== TG 15:0_15:0_18:0 ==

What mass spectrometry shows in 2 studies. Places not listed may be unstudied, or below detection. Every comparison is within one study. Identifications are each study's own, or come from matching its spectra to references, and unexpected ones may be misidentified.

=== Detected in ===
• blood plasma (Homo sapiens) — 1 study
• lung (Mus musculus) — 1 study
• lung (Mus musculus with Mycobacterium tuberculosis) — 1 study